ooc-5 – Torsin-like protein in Caenorhabditis elegans [Q95NU5]

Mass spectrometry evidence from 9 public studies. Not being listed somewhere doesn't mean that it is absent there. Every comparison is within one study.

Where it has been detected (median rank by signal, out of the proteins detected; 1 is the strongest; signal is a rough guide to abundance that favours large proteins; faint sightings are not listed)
- young adult [rank 2900 of 5200 (2 studies, 2700 to 3000)]
- whole organism [rank 2900 of 5200 (2 studies, 2700 to 3100)]
- L4 larva [rank 3700 of 6000 (1 study)]
- whole body [rank 3400 of 5300 (3 studies, 2700 to 3500)]
- whole animal [rank 4000 of 6000 (1 study)]

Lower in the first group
- ufd-3 mutant vs wild type, in whole Caenorhabditis elegans worms: 1.7x (n=3)
- added Sip1 vs no added chaperone, in insoluble fraction of lysate from non-synchronized hsp-17 deletion Caenorhabditis elegans heated at 37 °C: 1.8x (n=4)

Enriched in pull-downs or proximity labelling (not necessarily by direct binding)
- UFD-3 TurboID pull-down vs no TurboID control, in streptavidin pull-downs from Caenorhabditis elegans worms: 5.2x (n=3)